Protein content of mouse soleus muscle from sedentary young males [1-285 of 5135]

Soleus is a small slow-twitch calf muscle that in mice is rich in type I and type IIa oxidative fibres. This sample comes from sedentary young male mice collected at ZT4, during the resting light phase.

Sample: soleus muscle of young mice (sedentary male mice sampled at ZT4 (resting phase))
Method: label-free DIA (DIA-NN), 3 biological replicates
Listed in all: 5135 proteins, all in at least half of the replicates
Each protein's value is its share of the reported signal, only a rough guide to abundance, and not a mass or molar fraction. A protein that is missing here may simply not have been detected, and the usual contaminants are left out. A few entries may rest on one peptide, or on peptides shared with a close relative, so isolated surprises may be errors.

{"Rank": 1, "Gene name": "Acta1", "Amount (%)": 4.2}
{"Rank": 2, "Gene name": "Myh2", "Amount (%)": 4}
{"Rank": 3, "Gene name": "Mb", "Amount (%)": 2.9}
{"Rank": 4, "Gene name": "Ckm", "Amount (%)": 2}
{"Rank": 5, "Gene name": "Myh7", "Amount (%)": 1.9}
{"Rank": 6, "Gene name": "Myl3", "Amount (%)": 1.9}
{"Rank": 7, "Gene name": "Hbbt1", "Amount (%)": 1.7}
{"Rank": 8, "Gene name": "Myl11", "Amount (%)": 1.7}
{"Rank": 9, "Gene name": "Q8BPF4", "Amount (%)": 1.6}
{"Rank": 10, "Gene name": "Myl2", "Amount (%)": 1.4}
{"Rank": 11, "Gene name": "Tpm2", "Amount (%)": 1.4}
{"Rank": 12, "Gene name": "Myl1", "Amount (%)": 1.1}
{"Rank": 13, "Gene name": "Aldoa", "Amount (%)": 1.1}
{"Rank": 14, "Gene name": "Mylpf", "Amount (%)": 1}
{"Rank": 15, "Gene name": "Atp5f1b", "Amount (%)": 0.97}
{"Rank": 16, "Gene name": "Slc25a4", "Amount (%)": 0.96}
{"Rank": 17, "Gene name": "Mdh2", "Amount (%)": 0.93}
{"Rank": 18, "Gene name": "Actn2", "Amount (%)": 0.93}
{"Rank": 19, "Gene name": "Atp2a1", "Amount (%)": 0.87}
{"Rank": 20, "Gene name": "Atp5f1a", "Amount (%)": 0.83}
{"Rank": 21, "Gene name": "Cycs", "Amount (%)": 0.83}
{"Rank": 22, "Gene name": "Ckmt2", "Amount (%)": 0.76}
{"Rank": 23, "Gene name": "Alb", "Amount (%)": 0.75}
{"Rank": 24, "Gene name": "Fabp3", "Amount (%)": 0.69}
{"Rank": 25, "Gene name": "Cryab", "Amount (%)": 0.68}
{"Rank": 26, "Gene name": "Myh1", "Amount (%)": 0.66}
{"Rank": 27, "Gene name": "Tpm1", "Amount (%)": 0.66}
{"Rank": 28, "Gene name": "Ca3", "Amount (%)": 0.65}
{"Rank": 29, "Gene name": "Ldhb", "Amount (%)": 0.62}
{"Rank": 30, "Gene name": "Tnnt3", "Amount (%)": 0.62}
{"Rank": 31, "Gene name": "Vdac1", "Amount (%)": 0.59}
{"Rank": 32, "Gene name": "Tnni2", "Amount (%)": 0.56}
{"Rank": 33, "Gene name": "Mdh1", "Amount (%)": 0.55}
{"Rank": 34, "Gene name": "Tnni1", "Amount (%)": 0.55}
{"Rank": 35, "Gene name": "Mtco2", "Amount (%)": 0.55}
{"Rank": 36, "Gene name": "Ldb3", "Amount (%)": 0.54}
{"Rank": 37, "Gene name": "Fhl1", "Amount (%)": 0.52}
{"Rank": 38, "Gene name": "Tnnc1", "Amount (%)": 0.49}
{"Rank": 39, "Gene name": "Cox7a1", "Amount (%)": 0.48}
{"Rank": 40, "Gene name": "Ak1", "Amount (%)": 0.46}
{"Rank": 41, "Gene name": "Q61667", "Amount (%)": 0.45}
{"Rank": 42, "Gene name": "Eno3", "Amount (%)": 0.44}
{"Rank": 43, "Gene name": "Mybpc1", "Amount (%)": 0.44}
{"Rank": 44, "Gene name": "Tpi1", "Amount (%)": 0.43}
{"Rank": 45, "Gene name": "Idh2", "Amount (%)": 0.42}
{"Rank": 46, "Gene name": "Ldha", "Amount (%)": 0.42}
{"Rank": 47, "Gene name": "Pgam2", "Amount (%)": 0.41}
{"Rank": 48, "Gene name": "Hspb6", "Amount (%)": 0.41}
{"Rank": 49, "Gene name": "H2bc21", "Amount (%)": 0.4}
{"Rank": 50, "Gene name": "Myh4", "Amount (%)": 0.4}
{"Rank": 51, "Gene name": "Tpm3", "Amount (%)": 0.4}
{"Rank": 52, "Gene name": "Cs", "Amount (%)": 0.39}
{"Rank": 53, "Gene name": "Aco2", "Amount (%)": 0.38}
{"Rank": 54, "Gene name": "Atp5po", "Amount (%)": 0.38}
{"Rank": 55, "Gene name": "H2ac1", "Amount (%)": 0.37}
{"Rank": 56, "Gene name": "Tnnt1", "Amount (%)": 0.35}
{"Rank": 57, "Gene name": "Aldoc", "Amount (%)": 0.34}
{"Rank": 58, "Gene name": "Ndufa4", "Amount (%)": 0.33}
{"Rank": 59, "Gene name": "H4c1", "Amount (%)": 0.32}
{"Rank": 60, "Gene name": "Pdlim5", "Amount (%)": 0.32}
{"Rank": 61, "Gene name": "Eef1a2", "Amount (%)": 0.3}
{"Rank": 62, "Gene name": "Tnnc2", "Amount (%)": 0.3}
{"Rank": 63, "Gene name": "Pgk1", "Amount (%)": 0.28}
{"Rank": 64, "Gene name": "Pkm", "Amount (%)": 0.28}
{"Rank": 65, "Gene name": "Des", "Amount (%)": 0.28}
{"Rank": 66, "Gene name": "Pygm", "Amount (%)": 0.28}
{"Rank": 67, "Gene name": "Cyc1", "Amount (%)": 0.28}
{"Rank": 68, "Gene name": "Uqcrh", "Amount (%)": 0.27}
{"Rank": 69, "Gene name": "Slc25a3", "Amount (%)": 0.26}
{"Rank": 70, "Gene name": "Neb", "Amount (%)": 0.26}
{"Rank": 71, "Gene name": "Myot", "Amount (%)": 0.26}
{"Rank": 72, "Gene name": "Myoz2", "Amount (%)": 0.26}
{"Rank": 73, "Gene name": "H3c1/H3c2", "Amount (%)": 0.25}
{"Rank": 74, "Gene name": "Myh9", "Amount (%)": 0.25}
{"Rank": 75, "Gene name": "Casq1", "Amount (%)": 0.25}
{"Rank": 76, "Gene name": "Cox6b1", "Amount (%)": 0.24}
{"Rank": 77, "Gene name": "Mtatp8", "Amount (%)": 0.24}
{"Rank": 78, "Gene name": "Hspa8", "Amount (%)": 0.22}
{"Rank": 79, "Gene name": "Ttn", "Amount (%)": 0.22}
{"Rank": 80, "Gene name": "Atp5pd", "Amount (%)": 0.22}
{"Rank": 81, "Gene name": "Cox4i1", "Amount (%)": 0.22}
{"Rank": 82, "Gene name": "Etfa", "Amount (%)": 0.22}
{"Rank": 83, "Gene name": "Sod1", "Amount (%)": 0.22}
{"Rank": 84, "Gene name": "Atp2a2", "Amount (%)": 0.21}
{"Rank": 85, "Gene name": "Vim", "Amount (%)": 0.21}
{"Rank": 86, "Gene name": "Uqcrc2", "Amount (%)": 0.21}
{"Rank": 87, "Gene name": "Acaa2", "Amount (%)": 0.21}
{"Rank": 88, "Gene name": "Gapdh", "Amount (%)": 0.2}
{"Rank": 89, "Gene name": "Got2", "Amount (%)": 0.2}
{"Rank": 90, "Gene name": "Hspb1", "Amount (%)": 0.2}
{"Rank": 91, "Gene name": "Nme1", "Amount (%)": 0.2}
{"Rank": 92, "Gene name": "Cox6c", "Amount (%)": 0.19}
{"Rank": 93, "Gene name": "Atp5pb", "Amount (%)": 0.19}
{"Rank": 94, "Gene name": "Cox5a", "Amount (%)": 0.19}
{"Rank": 95, "Gene name": "Uqcrc1", "Amount (%)": 0.18}
{"Rank": 96, "Gene name": "Etfb", "Amount (%)": 0.18}
{"Rank": 97, "Gene name": "Acadl", "Amount (%)": 0.18}
{"Rank": 98, "Gene name": "Myl6b", "Amount (%)": 0.18}
{"Rank": 99, "Gene name": "Actb", "Amount (%)": 0.18}
{"Rank": 100, "Gene name": "Klhl41", "Amount (%)": 0.16}
{"Rank": 101, "Gene name": "Hadha", "Amount (%)": 0.16}
{"Rank": 102, "Gene name": "Uqcr10", "Amount (%)": 0.16}
{"Rank": 103, "Gene name": "Atp5pf", "Amount (%)": 0.16}
{"Rank": 104, "Gene name": "St13", "Amount (%)": 0.16}
{"Rank": 105, "Gene name": "Ywhae", "Amount (%)": 0.15}
{"Rank": 106, "Gene name": "Dbi", "Amount (%)": 0.15}
{"Rank": 107, "Gene name": "Prdx2", "Amount (%)": 0.15}
{"Rank": 108, "Gene name": "Eci1", "Amount (%)": 0.15}
{"Rank": 109, "Gene name": "Idh3a", "Amount (%)": 0.15}
{"Rank": 110, "Gene name": "Srl", "Amount (%)": 0.15}
{"Rank": 111, "Gene name": "Myom1", "Amount (%)": 0.15}
{"Rank": 112, "Gene name": "Flnc", "Amount (%)": 0.15}
{"Rank": 113, "Gene name": "Vdac3", "Amount (%)": 0.15}
{"Rank": 114, "Gene name": "Sdha", "Amount (%)": 0.14}
{"Rank": 115, "Gene name": "Pdha1", "Amount (%)": 0.14}
{"Rank": 116, "Gene name": "Ndufa8", "Amount (%)": 0.14}
{"Rank": 117, "Gene name": "Atp5f1d", "Amount (%)": 0.14}
{"Rank": 118, "Gene name": "Hadhb", "Amount (%)": 0.14}
{"Rank": 119, "Gene name": "Cox5b", "Amount (%)": 0.13}
{"Rank": 120, "Gene name": "Slmap", "Amount (%)": 0.13}
{"Rank": 121, "Gene name": "Fabp4", "Amount (%)": 0.13}
{"Rank": 122, "Gene name": "Taco1", "Amount (%)": 0.13}
{"Rank": 123, "Gene name": "Gpi", "Amount (%)": 0.13}
{"Rank": 124, "Gene name": "Pfkm", "Amount (%)": 0.13}
{"Rank": 125, "Gene name": "Atp5f1c", "Amount (%)": 0.12}
{"Rank": 126, "Gene name": "Obscn", "Amount (%)": 0.12}
{"Rank": 127, "Gene name": "Flnb", "Amount (%)": 0.12}
{"Rank": 128, "Gene name": "Anxa6", "Amount (%)": 0.12}
{"Rank": 129, "Gene name": "Atp5me", "Amount (%)": 0.12}
{"Rank": 130, "Gene name": "Dlat", "Amount (%)": 0.12}
{"Rank": 131, "Gene name": "Uqcrfs1", "Amount (%)": 0.12}
{"Rank": 132, "Gene name": "Nme1nme2", "Amount (%)": 0.12}
{"Rank": 133, "Gene name": "Ndufa13", "Amount (%)": 0.11}
{"Rank": 134, "Gene name": "Csrp3", "Amount (%)": 0.11}
{"Rank": 135, "Gene name": "Lgals1", "Amount (%)": 0.11}
{"Rank": 136, "Gene name": "Casq2", "Amount (%)": 0.11}
{"Rank": 137, "Gene name": "Ndufa6", "Amount (%)": 0.11}
{"Rank": 138, "Gene name": "Ndufs7", "Amount (%)": 0.11}
{"Rank": 139, "Gene name": "Hspa5", "Amount (%)": 0.11}
{"Rank": 140, "Gene name": "Vdac2", "Amount (%)": 0.11}
{"Rank": 141, "Gene name": "Uqcrb", "Amount (%)": 0.11}
{"Rank": 142, "Gene name": "Atp5f1e", "Amount (%)": 0.1}
{"Rank": 143, "Gene name": "Tcap", "Amount (%)": 0.1}
{"Rank": 144, "Gene name": "Ndufa10", "Amount (%)": 0.1}
{"Rank": 145, "Gene name": "Lama2", "Amount (%)": 0.1}
{"Rank": 146, "Gene name": "Rtn2", "Amount (%)": 0.1}
{"Rank": 147, "Gene name": "Park7", "Amount (%)": 0.1}
{"Rank": 148, "Gene name": "Nipsnap2", "Amount (%)": 0.1}
{"Rank": 149, "Gene name": "Tubb6", "Amount (%)": 0.1}
{"Rank": 150, "Gene name": "Actbl2", "Amount (%)": 0.099}
{"Rank": 151, "Gene name": "Acsl1", "Amount (%)": 0.098}
{"Rank": 152, "Gene name": "Atp5mf", "Amount (%)": 0.096}
{"Rank": 153, "Gene name": "Ndufa9", "Amount (%)": 0.096}
{"Rank": 154, "Gene name": "Pdhb", "Amount (%)": 0.096}
{"Rank": 155, "Gene name": "Tubb4a", "Amount (%)": 0.096}
{"Rank": 156, "Gene name": "Col4a2", "Amount (%)": 0.095}
{"Rank": 157, "Gene name": "Acat1", "Amount (%)": 0.095}
{"Rank": 158, "Gene name": "Gstp1", "Amount (%)": 0.095}
{"Rank": 159, "Gene name": "Cox7c", "Amount (%)": 0.094}
{"Rank": 160, "Gene name": "Sucla2", "Amount (%)": 0.094}
{"Rank": 161, "Gene name": "Hadh", "Amount (%)": 0.094}
{"Rank": 162, "Gene name": "Gstm2", "Amount (%)": 0.093}
{"Rank": 163, "Gene name": "Bdh1", "Amount (%)": 0.093}
{"Rank": 164, "Gene name": "Ankrd2", "Amount (%)": 0.092}
{"Rank": 165, "Gene name": "Pebp1", "Amount (%)": 0.092}
{"Rank": 166, "Gene name": "Ndufv1", "Amount (%)": 0.091}
{"Rank": 167, "Gene name": "Dld", "Amount (%)": 0.091}
{"Rank": 168, "Gene name": "Atp5mj", "Amount (%)": 0.091}
{"Rank": 169, "Gene name": "Ogdh", "Amount (%)": 0.091}
{"Rank": 170, "Gene name": "Idh3g", "Amount (%)": 0.09}
{"Rank": 171, "Gene name": "Ugp2", "Amount (%)": 0.09}
{"Rank": 172, "Gene name": "Ndufv2", "Amount (%)": 0.088}
{"Rank": 173, "Gene name": "Mif", "Amount (%)": 0.088}
{"Rank": 174, "Gene name": "Prdx5", "Amount (%)": 0.088}
{"Rank": 175, "Gene name": "Cpt1b", "Amount (%)": 0.087}
{"Rank": 176, "Gene name": "Dlst", "Amount (%)": 0.086}
{"Rank": 177, "Gene name": "Fh", "Amount (%)": 0.084}
{"Rank": 178, "Gene name": "Dcn", "Amount (%)": 0.084}
{"Rank": 179, "Gene name": "Slc25a11", "Amount (%)": 0.082}
{"Rank": 180, "Gene name": "Ndufs1", "Amount (%)": 0.081}
{"Rank": 181, "Gene name": "Ndrg2", "Amount (%)": 0.081}
{"Rank": 182, "Gene name": "Fmod", "Amount (%)": 0.081}
{"Rank": 183, "Gene name": "Ndufs2", "Amount (%)": 0.08}
{"Rank": 184, "Gene name": "Col1a1", "Amount (%)": 0.08}
{"Rank": 185, "Gene name": "Serpina1e", "Amount (%)": 0.08}
{"Rank": 186, "Gene name": "Mpc2", "Amount (%)": 0.079}
{"Rank": 187, "Gene name": "Acadvl", "Amount (%)": 0.079}
{"Rank": 188, "Gene name": "Ndufs3", "Amount (%)": 0.079}
{"Rank": 189, "Gene name": "Serpina1d", "Amount (%)": 0.078}
{"Rank": 190, "Gene name": "Ndufab1", "Amount (%)": 0.078}
{"Rank": 191, "Gene name": "Hsp90ab1", "Amount (%)": 0.077}
{"Rank": 192, "Gene name": "Myom3", "Amount (%)": 0.077}
{"Rank": 193, "Gene name": "Slc25a12", "Amount (%)": 0.077}
{"Rank": 194, "Gene name": "Ppih", "Amount (%)": 0.076}
{"Rank": 195, "Gene name": "Ly6c1", "Amount (%)": 0.075}
{"Rank": 196, "Gene name": "Akr1b1", "Amount (%)": 0.075}
{"Rank": 197, "Gene name": "Blmh", "Amount (%)": 0.074}
{"Rank": 198, "Gene name": "Samm50", "Amount (%)": 0.074}
{"Rank": 199, "Gene name": "Prelp", "Amount (%)": 0.074}
{"Rank": 200, "Gene name": "H2ac20/Hist2h2aa1", "Amount (%)": 0.074}
{"Rank": 201, "Gene name": "Sdhb", "Amount (%)": 0.073}
{"Rank": 202, "Gene name": "Uqcrq", "Amount (%)": 0.073}
{"Rank": 203, "Gene name": "Pgm1", "Amount (%)": 0.072}
{"Rank": 204, "Gene name": "Prdx1", "Amount (%)": 0.072}
{"Rank": 205, "Gene name": "Apobec2", "Amount (%)": 0.072}
{"Rank": 206, "Gene name": "Acadm", "Amount (%)": 0.071}
{"Rank": 207, "Gene name": "Myo1e", "Amount (%)": 0.071}
{"Rank": 208, "Gene name": "Cox6a2", "Amount (%)": 0.07}
{"Rank": 209, "Gene name": "Immt", "Amount (%)": 0.07}
{"Rank": 210, "Gene name": "Col1a2", "Amount (%)": 0.07}
{"Rank": 211, "Gene name": "Tuba4a", "Amount (%)": 0.069}
{"Rank": 212, "Gene name": "Tuba8", "Amount (%)": 0.068}
{"Rank": 213, "Gene name": "Ndufb4", "Amount (%)": 0.067}
{"Rank": 214, "Gene name": "Decr1", "Amount (%)": 0.066}
{"Rank": 215, "Gene name": "Ndufb10", "Amount (%)": 0.065}
{"Rank": 216, "Gene name": "Ndufb9", "Amount (%)": 0.064}
{"Rank": 217, "Gene name": "Anxa2", "Amount (%)": 0.062}
{"Rank": 218, "Gene name": "Trim72", "Amount (%)": 0.062}
{"Rank": 219, "Gene name": "Pdlim1", "Amount (%)": 0.062}
{"Rank": 220, "Gene name": "Col6a1", "Amount (%)": 0.062}
{"Rank": 221, "Gene name": "Atp5mg", "Amount (%)": 0.061}
{"Rank": 222, "Gene name": "Cox7a2", "Amount (%)": 0.061}
{"Rank": 223, "Gene name": "Myoz1", "Amount (%)": 0.06}
{"Rank": 224, "Gene name": "Suclg1", "Amount (%)": 0.059}
{"Rank": 225, "Gene name": "H1-4", "Amount (%)": 0.059}
{"Rank": 226, "Gene name": "Got1", "Amount (%)": 0.059}
{"Rank": 227, "Gene name": "Sod2", "Amount (%)": 0.059}
{"Rank": 228, "Gene name": "Idh3b", "Amount (%)": 0.058}
{"Rank": 229, "Gene name": "Plec", "Amount (%)": 0.058}
{"Rank": 230, "Gene name": "Prdx6", "Amount (%)": 0.058}
{"Rank": 231, "Gene name": "Actn3", "Amount (%)": 0.057}
{"Rank": 232, "Gene name": "Eno2", "Amount (%)": 0.057}
{"Rank": 233, "Gene name": "Ppia", "Amount (%)": 0.057}
{"Rank": 234, "Gene name": "Cfl2", "Amount (%)": 0.056}
{"Rank": 235, "Gene name": "Eif5a", "Amount (%)": 0.055}
{"Rank": 236, "Gene name": "Sdhc", "Amount (%)": 0.055}
{"Rank": 237, "Gene name": "Atp1a2", "Amount (%)": 0.055}
{"Rank": 238, "Gene name": "Atp5mk", "Amount (%)": 0.054}
{"Rank": 239, "Gene name": "Tufm", "Amount (%)": 0.054}
{"Rank": 240, "Gene name": "Hspb7", "Amount (%)": 0.054}
{"Rank": 241, "Gene name": "Ndufb2", "Amount (%)": 0.053}
{"Rank": 242, "Gene name": "Actn1", "Amount (%)": 0.053}
{"Rank": 243, "Gene name": "Hspe1", "Amount (%)": 0.053}
{"Rank": 244, "Gene name": "Gatd3", "Amount (%)": 0.053}
{"Rank": 245, "Gene name": "Ndufs6", "Amount (%)": 0.052}
{"Rank": 246, "Gene name": "Eno1", "Amount (%)": 0.052}
{"Rank": 247, "Gene name": "Ndufa5", "Amount (%)": 0.052}
{"Rank": 248, "Gene name": "Ndufa12", "Amount (%)": 0.052}
{"Rank": 249, "Gene name": "Myom2", "Amount (%)": 0.052}
{"Rank": 250, "Gene name": "Cisd1", "Amount (%)": 0.051}
{"Rank": 251, "Gene name": "Bgn", "Amount (%)": 0.051}
{"Rank": 252, "Gene name": "Adss1", "Amount (%)": 0.051}
{"Rank": 253, "Gene name": "Hspd1", "Amount (%)": 0.051}
{"Rank": 254, "Gene name": "Aspn", "Amount (%)": 0.05}
{"Rank": 255, "Gene name": "Ahnak", "Amount (%)": 0.05}
{"Rank": 256, "Gene name": "Atp1b1", "Amount (%)": 0.05}
{"Rank": 257, "Gene name": "Fbn1", "Amount (%)": 0.05}
{"Rank": 258, "Gene name": "Col6a3", "Amount (%)": 0.05}
{"Rank": 259, "Gene name": "Gys1", "Amount (%)": 0.049}
{"Rank": 260, "Gene name": "Psmd14", "Amount (%)": 0.049}
{"Rank": 261, "Gene name": "Ywhag", "Amount (%)": 0.049}
{"Rank": 262, "Gene name": "Coq8a", "Amount (%)": 0.048}
{"Rank": 263, "Gene name": "Macrod1", "Amount (%)": 0.048}
{"Rank": 264, "Gene name": "Tf", "Amount (%)": 0.048}
{"Rank": 265, "Gene name": "Acot13", "Amount (%)": 0.048}
{"Rank": 266, "Gene name": "Ryr1", "Amount (%)": 0.048}
{"Rank": 267, "Gene name": "Synpo2", "Amount (%)": 0.047}
{"Rank": 268, "Gene name": "Hspa9", "Amount (%)": 0.047}
{"Rank": 269, "Gene name": "Acot2", "Amount (%)": 0.047}
{"Rank": 270, "Gene name": "Acad8", "Amount (%)": 0.047}
{"Rank": 271, "Gene name": "Prdx4", "Amount (%)": 0.047}
{"Rank": 272, "Gene name": "Agpat3", "Amount (%)": 0.047}
{"Rank": 273, "Gene name": "Ndufb8", "Amount (%)": 0.046}
{"Rank": 274, "Gene name": "Oxct1", "Amount (%)": 0.046}
{"Rank": 275, "Gene name": "Cavin1", "Amount (%)": 0.045}
{"Rank": 276, "Gene name": "Ndufs5", "Amount (%)": 0.044}
{"Rank": 277, "Gene name": "Ywhah", "Amount (%)": 0.044}
{"Rank": 278, "Gene name": "Ndufa2", "Amount (%)": 0.044}
{"Rank": 279, "Gene name": "Ndufc2", "Amount (%)": 0.042}
{"Rank": 280, "Gene name": "Tmem38a", "Amount (%)": 0.042}
{"Rank": 281, "Gene name": "Sdhd", "Amount (%)": 0.042}
{"Rank": 282, "Gene name": "Ndufb5", "Amount (%)": 0.042}
{"Rank": 283, "Gene name": "Gstm5", "Amount (%)": 0.042}
{"Rank": 284, "Gene name": "Vcp", "Amount (%)": 0.041}
{"Rank": 285, "Gene name": "Lmcd1", "Amount (%)": 0.041}

Actin, myosins, myosin light chains and tropomyosins dominate the sample, with troponins further down. Myoglobin, creatine kinases and mitochondrial energy proteins are also prominent, as expected for an oxidative muscle. Beta-globin, another globin and albumin come from blood held in the tissue. Values are each protein's share of the total protein signal, not absolute amounts.